Danio rerio sdf4 – 45 kDa calcium-binding protein

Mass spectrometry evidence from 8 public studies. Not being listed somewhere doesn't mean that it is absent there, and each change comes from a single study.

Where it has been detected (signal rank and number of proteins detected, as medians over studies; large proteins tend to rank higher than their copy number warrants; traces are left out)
- larval trunk [rank 1500 of 5700 (1 study)]
- liver [rank 2400 of 5200 (1 study)]
- embryo [rank 3100 of 5700 (2 studies, 1100 to 5100)]
- atrium [rank 3000 of 5300 (1 study)]
- sperm [rank 2900 of 4700 (1 study)]
- PAC2 cells [rank 3400 of 6400 (1 study)]
- ventricle [rank 3200 of 5000 (1 study)]
- larva [rank 4000 of 6000 (1 study)]

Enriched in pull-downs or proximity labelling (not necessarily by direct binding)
- AHA-labeled (4 mM, 48 h) vs unlabeled control, in BONCAT (DBCO-agarose click) pull-downs from whole zebrafish larvae: quantified only in AHA 48 h (n=3)